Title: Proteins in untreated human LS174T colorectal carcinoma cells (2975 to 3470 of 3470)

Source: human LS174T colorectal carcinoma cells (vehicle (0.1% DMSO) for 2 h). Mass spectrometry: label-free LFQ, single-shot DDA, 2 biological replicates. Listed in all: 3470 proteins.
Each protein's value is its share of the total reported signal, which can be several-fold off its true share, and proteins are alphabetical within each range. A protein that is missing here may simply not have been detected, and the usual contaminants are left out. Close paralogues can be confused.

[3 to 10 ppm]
- AAR2
- ABCC1
- ABLIM1
- ABRACL
- ABT1
- ACOT11
- ACTR8
- ADO
- AFG2B
- AFTPH
- AK6
- AKAP9
- AKR7A3
- ALG1
- ALKBH5
- AMDHD2
- ANKMY2
- APOBEC3B
- APOO
- ARAP1
- ARHGAP12
- ARHGAP18
- ARHGAP8
- ARHGEF10L
- ARHGEF5
- ARK2N
- ARMC8
- ARMCX3
- ATG16L1
- ATG7
- ATL2
- AXIN2
- BABAM1
- BABAM2
- BAIAP2L1
- BAK1
- BOD1L1
- BORCS7
- BPHL
- BPNT2
- BRI3BP
- C2CD5
- CACTIN
- CAPN5
- CAPN7
- CCDC12
- CCDC51
- CCNK
- CCZ1/CCZ1B
- CD320
- CDC34
- CDK4
- CDK9
- CEMIP2
- CES2
- CHAC2
- CHCHD10
- CHD1
- CHMP4C
- CHRAC1
- CHTF18
- CLCC1
- CLIP2
- CNOT3
- COG1
- COG2
- COG5
- COG8
- COQ3
- COX18
- CPSF4
- CREG1
- CUL5
- CWC22
- CYFIP2
- DAXX
- DCAF11
- DDX52
- DHODH
- DLG3
- DNAJB6
- DNAJC5
- DRAP1
- DTD1
- DVL2
- EBP
- ECSIT
- EEFSEC
- EHBP1L1
- EHF
- EHMT2
- EIF1AD
- EIF2B3
- EIF2B4
- ELOVL1
- EMC10
- ENTPD2
- EPB41L4B
- EPB41L5
- EPHX2
- EPN1
- ERCC6L
- ERLEC1
- ETFDH
- EXOC3
- EXOC5
- EXOC6
- EXOC8
- EXOG
- FAHD2A
- FAM114A2
- FASTKD5
- FBXO22
- FBXO9
- FMR1
- FN1
- FUCA1
- FUCA2
- FUT6/FUT3/FUT5
- GALNT7
- GATD1
- GEMIN6
- GGPS1
- GINS2
- GLMN
- GLTP
- GNA13
- GNB1L
- GOLGA1
- GOLM1
- GOLPH3L
- GRHL2
- GSKIP
- GSTM4/GSTM1
- GSTT1
- GTF2H2C/GTF2H2
- GTF3C5
- GTPBP6
- HAUS6
- HECTD1
- HERC2
- HIP1
- HMCES
- HMGCL
- HNF4A
- HNMT
- HPS3
- IBA57
- IKBKG
- INPP1
- INPP5K
- INTS9
- IPO11
- IQGAP3
- ISCU
- ITGA1
- KIAA1217
- KIF13B
- KIF15
- KIF1B
- KIF20A
- KIF22
- KNSTRN
- KYAT3
- LPCAT2
- LRSAM1
- LSM1
- LXN
- MAN2A1
- MAP3K7
- MAPK8/MAPK10
- MAVS
- MBD3
- MBOAT7
- MED11
- MED15
- MED29
- METTL1
- MIA2
- MISP3
- MKLN1
- MKRN2
- MLKL
- MLST8
- MOB4
- MPHOSPH6
- MPHOSPH8
- MRPS11
- MRPS12
- MRPS24
- MSTO1
- MTFMT
- MTG1
- MTMR1
- MVK
- MYO15B
- MYO19
- NAA30
- NADK
- NCSTN
- NDC80
- NDUFA6
- NDUFAF1
- NDUFAF5
- NDUFB3
- NDUFB7
- NDUFB8
- NEDD1
- NFKB2
- NIPBL
- NMRAL1
- NOA1
- NOL3
- NOL8
- NOTCH1
- NR2C2AP
- NSUN7
- NT5C3A
- NUB1
- NUCKS1
- NUDT1
- NUDT4
- NUP43
- OAS3
- OPLAH
- ORC2
- ORC5
- OSBPL10
- OSBPL9
- OTUD4
- OTUD6B
- PACSIN3
- PALD1
- PALS2
- PARG
- PARVB
- PAXX
- PCCA
- PDLIM7
- PDXP
- PDZD11
- PEX14
- PGGT1B
- PHAX
- PHF3
- PHRF1
- PIGS
- PIK3C2A
- PIK3R1
- PKIB
- PLBD2
- PLD3
- PLEKHA6
- PLXNB2
- POLD3
- POLR1H
- PPFIBP1
- PPIL2
- PPIP5K2
- PPM1A
- PPP4R3B
- PPP6R1
- PPT1
- PRCC
- PRCP
- PRKAB1
- PRKAG1
- PRKCD
- PRKD2
- PRORP
- PRPF38A
- PRRC2B
- PRSS8
- PRXL2A
- PTPN12
- PTRHD1
- PUM2
- PUS7L
- PVR
- QNG1
- QRICH1
- RAB25
- RAB3D
- RAB3GAP1
- RACGAP1
- RAD18
- RALBP1
- RBBP5
- RBM27
- RBM6
- RETSAT
- RIPK1
- RNASEH2C
- RNGTT
- RPS27L
- RPS6KA4
- RSBN1
- RTCA
- RTN4IP1
- RUFY1
- SAAL1
- SAPCD2
- SARG
- SCLY
- SCO2
- SCYL2
- SDC1
- SEC63
- SFXN3
- SH3GLB1
- SIGIRR
- SIRT5
- SLC25A15
- SLC38A1
- SLC4A2
- SMARCA2
- SMPDL3B
- SNTB1
- SORT1
- SPAG5
- SPC24
- SRFBP1
- SRR
- SRSF8
- SSH3
- STK10
- STK38
- SYNRG
- TAPBP
- TBC1D9B
- TBCC
- TCEAL4
- TDRKH
- TFAP4
- THEM6
- THNSL1
- THTPA
- TMED5
- TMEM106B
- TMEM214
- TMEM43
- TOM1L1
- TONSL
- TP53RK
- TPRKB
- TRAF2
- TREX1
- TRIAP1
- TRIM24
- TRIM56
- TRIP4
- TRMT1
- TRMT10A
- TTC39C
- TUBGCP3
- UBE3C
- UBR7
- UEVLD
- UGT1A6
- UQCC2
- URB2
- USP19
- USP24
- USP36
- USP8
- VAMP7
- VIRMA
- VMP1
- VPS28
- VPS36
- VPS37B
- WASHC2A/WASHC2C
- WDFY1
- WDR46
- WDR55
- WDR70
- WNK1
- WRAP53
- XPNPEP3
- XPO4
- XPO6
- XRCC4
- ZC3H13
- ZC3H7A
- ZCCHC3
- ZFAND5
- ZMYM3
- ZNF638
- ZNF703

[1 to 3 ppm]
- ACTR5
- ANKRD22
- ANKS1A
- ATRX
- AUP1
- B4GALT5
- BORCS6
- BRD3
- CAMK1
- CAPN15
- CBLC
- CDKAL1
- CENPB
- CHD8
- CIZ1
- CNNM3
- COG6
- CRACD
- CREBBP
- CRYZL1
- DDX55
- DHX32
- DLGAP4
- DNAJC1
- DPH1
- DUS1L
- ECD
- ELL
- EML3
- ERCC2
- FABP2
- FASTKD1
- FBLIM1
- FCGRT
- FGD4
- FLVCR1
- FNBP4
- FNDC3A
- FOXA1
- GMIP
- GNG10/DNAJC25
- GPALPP1
- GPATCH8
- HAUS5
- HGFAC
- HKDC1
- HLA-G
- INTS5
- LRRFIP2
- MED1
- MINK1
- MMADHC
- MORF4L2
- MRM1
- NF1
- NOL4L
- NTHL1
- OSBPL3
- OSBPL5
- PCK1
- PHACTR4
- PIEZO1
- PLEKHG3
- PPP1R10
- PPP1R12C
- PTCD1
- RBM12B
- RBPJ
- RCCD1
- REL
- RIPK3
- RPP38
- SAMD1
- SEC11C
- SGPP1
- SHOC2
- SMYD2
- SNX8
- STXBP6
- SUGP1
- SYF2
- TENT4B
- TGOLN2
- THAP12
- TLE5
- TMEM209
- TOP3A
- TRAPPC8
- TRIP12
- TRPM4
- TXNL4A
- TYW3
- USP22
- VGLL4
- VPS18
- VPS26C
- VPS50
- VRK3
- XRCC3
- ZBTB7A
- ZFAND2B
- ZNF687

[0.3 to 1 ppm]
- FARP2
- NFKBIE
- OXNAD1
- PALM2AKAP2
- STAP2